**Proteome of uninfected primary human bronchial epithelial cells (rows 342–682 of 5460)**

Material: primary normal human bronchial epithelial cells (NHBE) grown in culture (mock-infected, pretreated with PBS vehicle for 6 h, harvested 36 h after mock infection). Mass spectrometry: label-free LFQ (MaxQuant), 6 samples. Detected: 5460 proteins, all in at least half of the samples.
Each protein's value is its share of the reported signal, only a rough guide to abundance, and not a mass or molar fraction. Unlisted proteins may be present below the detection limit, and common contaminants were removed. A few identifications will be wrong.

Gene name	Description	Amount (%)
RPS13	Small ribosomal subunit protein uS15	0.048
PDXK	Pyridoxal kinase	0.048
IDH1	Isocitrate dehydrogenase [NADP] cytoplasmic	0.048
PREP	Prolyl endopeptidase	0.048
ARF1/ARF3	ADP-ribosylation factor 1	0.048
CS	Citrate synthase, mitochondrial	0.047
CTNNB1	Catenin beta-1	0.047
TUBA4A	Tubulin alpha-4A chain	0.047
PPIB	Peptidyl-prolyl cis-trans isomerase B	0.047
PPP1CB	Serine/threonine-protein phosphatase PP1-beta catalytic subunit	0.047
RPS19	Small ribosomal subunit protein eS19	0.046
UBE2L3/UBE2L5	Ubiquitin-conjugating enzyme E2 L3	0.046
ATIC	Bifunctional purine biosynthesis protein ATIC	0.046
GNB1	Guanine nucleotide-binding protein G(I)/G(S)/G(T) subunit beta-1	0.046
CYB5R1	NADH-cytochrome b5 reductase 1	0.046
COPA	Coatomer subunit alpha	0.045
GLUD1/GLUD2	Glutamate dehydrogenase 1, mitochondrial	0.045
IMMT	MICOS complex subunit MIC60	0.045
CAPN1	Calpain-1 catalytic subunit	0.045
CAVIN1	Caveolae-associated protein 1	0.045
RPL13	Large ribosomal subunit protein eL13	0.045
CTSC	Dipeptidyl peptidase 1	0.045
PSMB1	Proteasome subunit beta type-1	0.044
PSMA5	Proteasome subunit alpha type-5	0.044
DDX39B	Spliceosome RNA helicase DDX39B	0.044
OTUB1	Ubiquitin thioesterase OTUB1	0.044
HADHA	Trifunctional enzyme subunit alpha, mitochondrial	0.044
ETHE1	Persulfide dioxygenase ETHE1, mitochondrial	0.044
TMOD3	Tropomodulin-3	0.044
MIF	Macrophage migration inhibitory factor	0.044
PKP3	Plakophilin-3	0.043
VARS1	Valine--tRNA ligase	0.043
CNN2	Calponin-2	0.043
LRPPRC	Leucine-rich PPR motif-containing protein, mitochondrial	0.043
CTSD	Cathepsin D	0.042
ATL3	Atlastin-3	0.042
NONO	Non-POU domain-containing octamer-binding protein	0.042
YBX3	Y-box-binding protein 3	0.042
GCN1	Stalled ribosome sensor GCN1	0.042
DBNL	Drebrin-like protein	0.042
CLIC3	Chloride intracellular channel protein 3	0.042
RPN2	Dolichyl-diphosphooligosaccharide--protein glycosyltransferase subunit 2	0.041
ARHGAP1	Rho GTPase-activating protein 1	0.041
YWHAQ	14-3-3 protein theta	0.041
CAND1	Cullin-associated NEDD8-dissociated protein 1	0.041
PRKDC	DNA-dependent protein kinase catalytic subunit	0.041
RAB11B	Ras-related protein Rab-11B	0.041
FKBP4	Peptidyl-prolyl cis-trans isomerase FKBP4	0.041
PSMD11	26S proteasome non-ATPase regulatory subunit 11	0.041
ARCN1	Coatomer subunit delta	0.041
EIF3C/EIF3CL	Eukaryotic translation initiation factor 3 subunit C	0.041
GFPT1	Glutamine--fructose-6-phosphate aminotransferase [isomerizing] 1	0.04
DDX5	Probable ATP-dependent RNA helicase DDX5	0.04
GNAI2	Guanine nucleotide-binding protein G(i) subunit alpha-2	0.04
SOD2	Superoxide dismutase [Mn], mitochondrial	0.04
HYOU1	Hypoxia up-regulated protein 1	0.04
PPA1	Inorganic pyrophosphatase	0.04
ACO2	Aconitate hydratase, mitochondrial	0.04
HDGF	Hepatoma-derived growth factor	0.04
MAPK1	Mitogen-activated protein kinase 1	0.04
TMSB4X	Thymosin beta-4	0.04
MYH10	Myosin-10	0.04
RPL23A	Large ribosomal subunit protein uL23	0.04
HSPH1	Heat shock protein 105 kDa	0.039
UBA6	Ubiquitin-like modifier-activating enzyme 6	0.039
WARS1	Tryptophan--tRNA ligase, cytoplasmic	0.039
CRABP2	Cellular retinoic acid-binding protein 2	0.039
RPL13A	Large ribosomal subunit protein uL13	0.039
SCEL	Sciellin	0.039
PDLIM7	PDZ and LIM domain protein 7	0.039
PCBP2	Poly(rC)-binding protein 2	0.038
ANXA11	Annexin A11	0.038
RPLP1	Large ribosomal subunit protein P1	0.038
VASP	Vasodilator-stimulated phosphoprotein	0.038
ITGA2	Integrin alpha-2	0.038
TRIM28	Transcription intermediary factor 1-beta	0.038
MISP	Mitotic interactor and substrate of PLK1	0.038
NHERF1	Na(+)/H(+) exchange regulatory cofactor NHE-RF1	0.038
HADHB	Trifunctional enzyme subunit beta, mitochondrial	0.038
CBR1	Carbonyl reductase [NADPH] 1	0.038
LRRFIP1	Leucine-rich repeat flightless-interacting protein 1	0.037
IRF6	Interferon regulatory factor 6	0.037
DPYSL2	Dihydropyrimidinase-related protein 2	0.037
NCL	Nucleolin	0.037
CCT4	T-complex protein 1 subunit delta	0.037
EIF3I	Eukaryotic translation initiation factor 3 subunit I	0.037
JPT2	Jupiter microtubule associated homolog 2	0.037
ATP6V1A	V-type proton ATPase catalytic subunit A	0.037
OCIAD2	OCIA domain-containing protein 2	0.037
PSMD7	26S proteasome non-ATPase regulatory subunit 7	0.037
HNRNPD	Heterogeneous nuclear ribonucleoprotein D0	0.037
OGDH	2-oxoglutarate dehydrogenase complex component E1	0.037
SLC3A2	Amino acid transporter heavy chain SLC3A2	0.037
DSG3	Desmoglein-3	0.037
EGFR	Epidermal growth factor receptor	0.037
RARS1	Arginine--tRNA ligase, cytoplasmic	0.036
TPR	Nucleoprotein TPR	0.036
RPS15A	Small ribosomal subunit protein uS8	0.036
G3BP1	Ras GTPase-activating protein-binding protein 1	0.036
PSMD13	26S proteasome non-ATPase regulatory subunit 13	0.036
TRIM16	Tripartite motif-containing protein 16	0.036
DARS1	Aspartate--tRNA ligase, cytoplasmic	0.036
ESD	S-formylglutathione hydrolase	0.036
RPS8	Small ribosomal subunit protein eS8	0.036
PSMD1	26S proteasome non-ATPase regulatory subunit 1	0.035
TNC	Tenascin	0.035
DPP3	Dipeptidyl peptidase 3	0.035
PPP2CA	Serine/threonine-protein phosphatase 2A catalytic subunit alpha isoform	0.035
TUBA1C	Tubulin alpha-1C chain	0.035
DIAPH1	Protein diaphanous homolog 1	0.035
TUBB2B	Tubulin beta-2B chain	0.035
FH	Fumarate hydratase, mitochondrial	0.035
DCTN2	Dynactin subunit 2	0.035
MT2A/MT1G/MT1M	Metallothionein-2	0.035
VPS29	Vacuolar protein sorting-associated protein 29	0.035
DHX9	ATP-dependent RNA helicase A	0.035
ANXA6	Annexin A6	0.035
NUDC	Nuclear migration protein nudC	0.035
IARS1	Isoleucine--tRNA ligase, cytoplasmic	0.035
RPS16	Small ribosomal subunit protein uS9	0.035
HK1	Hexokinase-1	0.035
DNM1L	Dynamin-1-like protein	0.035
RPL18A	Large ribosomal subunit protein eL20	0.034
OLA1	Obg-like ATPase 1	0.034
RPL11	Large ribosomal subunit protein uL5	0.034
EBP	3-beta-hydroxysteroid-Delta(8),Delta(7)-isomerase	0.034
ALDOC	Fructose-bisphosphate aldolase C	0.034
PC	Pyruvate carboxylase, mitochondrial	0.034
PLOD2	Procollagen-lysine,2-oxoglutarate 5-dioxygenase 2	0.034
DDX1	ATP-dependent RNA helicase DDX1	0.034
VAT1	Synaptic vesicle membrane protein VAT-1 homolog	0.034
GLRX3	Glutaredoxin-3	0.034
CCT7	T-complex protein 1 subunit eta	0.034
IPO7	Importin-7	0.034
C6orf132	Uncharacterized protein C6orf132	0.033
SHMT2	Serine hydroxymethyltransferase, mitochondrial	0.033
GSPT1	Eukaryotic peptide chain release factor GTP-binding subunit ERF3A	0.033
RPL27A	Large ribosomal subunit protein uL15	0.033
STRAP	Serine-threonine kinase receptor-associated protein	0.033
IMPDH2	Inosine-5'-monophosphate dehydrogenase 2	0.033
HMOX2	Heme oxygenase 2	0.033
SLK	STE20-like serine/threonine-protein kinase	0.033
PSMC1	26S proteasome regulatory subunit 4	0.032
EIF6	Eukaryotic translation initiation factor 6	0.032
LMAN1	Protein ERGIC-53	0.032
MTHFD1	C-1-tetrahydrofolate synthase, cytoplasmic	0.032
EIF4B	Eukaryotic translation initiation factor 4B	0.032
PHB1	Prohibitin 1	0.032
EIF5B	Eukaryotic translation initiation factor 5B	0.032
RPL19	Large ribosomal subunit protein eL19	0.032
RPS15	Small ribosomal subunit protein uS19	0.032
MYO9B	Unconventional myosin-IXb	0.032
UCHL3	Ubiquitin carboxyl-terminal hydrolase isozyme L3	0.032
NCCRP1	F-box only protein 50	0.032
EIF3B	Eukaryotic translation initiation factor 3 subunit B	0.032
PRDX3	Thioredoxin-dependent peroxide reductase, mitochondrial	0.032
EIF2S3/EIF2S3B	Eukaryotic translation initiation factor 2 subunit 3	0.031
RPL14	Large ribosomal subunit protein eL14	0.031
TWF2	Twinfilin-2	0.031
DNM2	Dynamin-2	0.031
ARPC4	Actin-related protein 2/3 complex subunit 4	0.031
CDH1	Cadherin-1	0.031
MACROH2A1	Core histone macro-H2A.1	0.031
UQCRC2	Cytochrome b-c1 complex subunit 2, mitochondrial	0.031
PYGL	Glycogen phosphorylase, liver form	0.031
TGM2	Protein-glutamine gamma-glutamyltransferase 2	0.03
RTCB	RNA-splicing ligase RtcB homolog	0.03
H3C15	Histone H3.2	0.03
LUZP1	Leucine zipper protein 1	0.03
PAFAH1B2	Platelet-activating factor acetylhydrolase IB subunit alpha2	0.03
MYO1C	Unconventional myosin-Ic	0.03
LMO7	LIM domain only protein 7	0.03
PXN	Paxillin	0.03
TES	Testin	0.03
PSMC5	26S proteasome regulatory subunit 8	0.03
SEPTIN11	Septin-11	0.03
UBE2N/UBE2NL	Ubiquitin-conjugating enzyme E2 N	0.03
RNPEP	Aminopeptidase B	0.03
GBE1	1,4-alpha-glucan-branching enzyme	0.03
FKBP3	Peptidyl-prolyl cis-trans isomerase FKBP3	0.029
COTL1	Coactosin-like protein	0.029
BZW1	eIF5-mimic protein 2	0.029
SARS1	Serine--tRNA ligase, cytoplasmic	0.029
STMN1	Stathmin	0.029
HUWE1	E3 ubiquitin-protein ligase HUWE1	0.029
PRDX4	Peroxiredoxin-4	0.029
RPS6	Small ribosomal subunit protein eS6	0.029
RBBP7	Histone-binding protein RBBP7	0.029
MPRIP	Myosin phosphatase Rho-interacting protein	0.029
BSG	Basigin	0.029
AP1B1	AP-1 complex subunit beta-1	0.029
PDLIM4	PDZ and LIM domain protein 4	0.029
TARS1	Threonine--tRNA ligase 1, cytoplasmic	0.029
QARS1	Glutamine--tRNA ligase	0.029
PFKL	ATP-dependent 6-phosphofructokinase, liver type	0.029
SDHA	Succinate dehydrogenase [ubiquinone] flavoprotein subunit, mitochondrial	0.029
PAK2	Serine/threonine-protein kinase PAK 2	0.029
DDOST	Dolichyl-diphosphooligosaccharide--protein glycosyltransferase 48 kDa subunit	0.028
CUTA	Protein CutA	0.028
TMED10	Transmembrane emp24 domain-containing protein 10	0.028
RPS6KA1	Ribosomal protein S6 kinase alpha-1	0.028
AKR1B1	Aldo-keto reductase family 1 member B1	0.028
CDV3	Protein CDV3 homolog	0.028
RAB7A	Ras-related protein Rab-7a	0.028
CYFIP1	Cytoplasmic FMR1-interacting protein 1	0.028
ALDH7A1	Alpha-aminoadipic semialdehyde dehydrogenase	0.028
TMEM43	Transmembrane protein 43	0.028
FBL	rRNA 2'-O-methyltransferase fibrillarin	0.028
NT5E	5'-nucleotidase	0.028
ITPR3	Inositol 1,4,5-trisphosphate-gated calcium channel ITPR3	0.028
KHSRP	Far upstream element-binding protein 2	0.028
UQCRC1	Cytochrome b-c1 complex subunit 1, mitochondrial	0.028
MDH1	Malate dehydrogenase, cytoplasmic	0.028
MYO6	Unconventional myosin-VI	0.028
ATP1A1	Sodium/potassium-transporting ATPase subunit alpha-1	0.028
COPB2	Coatomer subunit beta'	0.027
GLO1	Lactoylglutathione lyase	0.027
PPP2R2A	Serine/threonine-protein phosphatase 2A 55 kDa regulatory subunit B alpha isoform	0.027
ADK	Adenosine kinase	0.027
PYCR1	Pyrroline-5-carboxylate reductase 1, mitochondrial	0.027
BTF3	Transcription factor BTF3	0.027
KPNA4	Importin subunit alpha-3	0.027
TRIP6	Thyroid receptor-interacting protein 6	0.027
ETFA	Electron transfer flavoprotein subunit alpha, mitochondrial	0.027
UBR4	E3 ubiquitin-protein ligase UBR4	0.027
SNAP23	Synaptosomal-associated protein 23	0.027
NSDHL	Sterol-4-alpha-carboxylate 3-dehydrogenase, decarboxylating	0.027
CSE1L	Exportin-2	0.027
HSD17B4	Peroxisomal multifunctional enzyme type 2	0.027
LPP	Lipoma-preferred partner	0.027
FBLIM1	Filamin-binding LIM protein 1	0.027
PSMD6	26S proteasome non-ATPase regulatory subunit 6	0.027
RPL31	Large ribosomal subunit protein eL31	0.027
RPS26/RPS26P11	Small ribosomal subunit protein eS26	0.026
ADH5	Alcohol dehydrogenase class-3	0.026
CRIP2	Cysteine-rich protein 2	0.026
THRAP3	Thyroid hormone receptor-associated protein 3	0.026
IPO5	Importin-5	0.026
FUBP1	Far upstream element-binding protein 1	0.026
CMPK1	UMP-CMP kinase	0.026
COMT	Catechol O-methyltransferase	0.026
A2ML1	Alpha-2-macroglobulin-like protein 1	0.026
RCN1	Reticulocalbin-1	0.026
AARS1	Alanine--tRNA ligase, cytoplasmic	0.026
ILF2	Interleukin enhancer-binding factor 2	0.026
CRYBG1	Beta/gamma crystallin domain-containing protein 1	0.026
PSME1	Proteasome activator complex subunit 1	0.026
EIF2S1	Eukaryotic translation initiation factor 2 subunit 1	0.026
CARHSP1	Calcium-regulated heat-stable protein 1	0.026
B2M	Beta-2-microglobulin	0.026
TRIM4	E3 ubiquitin-protein ligase TRIM4	0.026
LRRC59	Leucine-rich repeat-containing protein 59	0.026
PTPN11	Tyrosine-protein phosphatase non-receptor type 11	0.026
RPL21	Large ribosomal subunit protein eL21	0.026
NT5C2	Cytosolic purine 5'-nucleotidase	0.026
RAB10	Ras-related protein Rab-10	0.026
PHB2	Prohibitin-2	0.026
FDFT1	Squalene synthase	0.026
GRN	Progranulin	0.025
YARS1	Tyrosine--tRNA ligase, cytoplasmic	0.025
MTPN	Myotrophin	0.025
RPL32	Large ribosomal subunit protein eL32	0.025
IMUP	Immortalization up-regulated protein	0.025
NSFL1C	NSFL1 cofactor p47	0.025
LAMP1	Lysosome-associated membrane glycoprotein 1	0.025
USO1	General vesicular transport factor p115	0.025
RANBP1	Ran-specific GTPase-activating protein	0.025
RPL9	Large ribosomal subunit protein uL6	0.025
BCAP31	B-cell receptor-associated protein 31	0.025
TFG	Protein TFG	0.025
USP5	Ubiquitin carboxyl-terminal hydrolase 5	0.025
EIF3L	Eukaryotic translation initiation factor 3 subunit L	0.025
PCMT1	Protein-L-isoaspartate(D-aspartate) O-methyltransferase	0.025
RPS21	Small ribosomal subunit protein eS21	0.025
TXNDC5	Thioredoxin domain-containing protein 5	0.025
EIF3M	Eukaryotic translation initiation factor 3 subunit M	0.025
CRNN	Cornulin	0.025
COL17A1	Collagen alpha-1(XVII) chain	0.025
SEPTIN7	Septin-7	0.025
COPE	Coatomer subunit epsilon	0.025
SAR1A	Small COPII coat GTPase SAR1A	0.025
MTAP	S-methyl-5'-thioadenosine phosphorylase	0.024
CES2	Cocaine esterase	0.024
ECM1	Extracellular matrix protein 1	0.024
ST13/ST13P5	Hsc70-interacting protein	0.024
CORO1B	Coronin-1B	0.024
COPG1	Coatomer subunit gamma-1	0.024
PSMC6	26S proteasome regulatory subunit 10B	0.024
PTGES3	Prostaglandin E synthase 3	0.024
SLC2A1	Solute carrier family 2, facilitated glucose transporter member 1	0.024
NAGK	N-acetyl-D-glucosamine kinase	0.024
MICALL1	MICAL-like protein 1	0.024
DNAJB1	DnaJ homolog subfamily B member 1	0.024
PITRM1	Presequence protease, mitochondrial	0.024
NUCB1	Nucleobindin-1	0.024
FAM120A	Constitutive coactivator of PPAR-gamma-like protein 1	0.024
HSPA4L	Heat shock 70 kDa protein 4L	0.024
EPS8L1	Epidermal growth factor receptor kinase substrate 8-like protein 1	0.024
RPS29	Small ribosomal subunit protein uS14	0.024
DLD	Dihydrolipoyl dehydrogenase, mitochondrial	0.024
PSMA6	Proteasome subunit alpha type-6	0.024
PPP1R13L	RelA-associated inhibitor	0.024
ACOT2/ACOT1	Acyl-coenzyme A thioesterase 2, mitochondrial	0.024
AK4	Adenylate kinase 4, mitochondrial	0.024
PGM1	Phosphoglucomutase-1	0.024
XPO1	Exportin-1	0.023
SF3B1	Splicing factor 3B subunit 1	0.023
EIF3E	Eukaryotic translation initiation factor 3 subunit E	0.023
EIF4H	Eukaryotic translation initiation factor 4H	0.023
DYNC1I2	Cytoplasmic dynein 1 intermediate chain 2	0.023
KYNU	Kynureninase	0.023
SERPINB6	Serpin B6	0.023
PSMB5	Proteasome subunit beta type-5	0.023
LYPLA2	Acyl-protein thioesterase 2	0.023
NARS1	Asparagine--tRNA ligase, cytoplasmic	0.023
EPS8L2	Epidermal growth factor receptor kinase substrate 8-like protein 2	0.023
NAP1L4	Nucleosome assembly protein 1-like 4	0.023
NUTF2	Nuclear transport factor 2	0.023
CYB5B	Cytochrome b5 type B	0.023
HNRNPF	Heterogeneous nuclear ribonucleoprotein F	0.022
RPL28	Large ribosomal subunit protein eL28	0.022
HEXB	Beta-hexosaminidase subunit beta	0.022
ACTBL2	Beta-actin-like protein 2	0.022
MOGS	Mannosyl-oligosaccharide glucosidase	0.022
TTLL12	Tubulin--tyrosine ligase-like protein 12	0.022
LDLR	Low-density lipoprotein receptor	0.022
SEC16A	Protein transport protein Sec16A	0.022
RUVBL1	RuvB-like 1	0.022
LMNB2	Lamin-B2	0.022
LMAN2	Vesicular integral-membrane protein VIP36	0.022
ELOC	Elongin-C	0.022
CUL4A	Cullin-4A	0.022
SVIL	Supervillin	0.022
TMED2	Transmembrane emp24 domain-containing protein 2	0.022
SKP1	S-phase kinase-associated protein 1	0.022
DDX6	Probable ATP-dependent RNA helicase DDX6	0.022
PSMB7	Proteasome subunit beta type-7	0.022
KHDRBS1	KH domain-containing, RNA-binding, signal transduction-associated protein 1	0.022
ACACA	Acetyl-CoA carboxylase 1	0.022
GART	Trifunctional purine biosynthetic protein adenosine-3	0.022
APMAP	Adipocyte plasma membrane-associated protein	0.022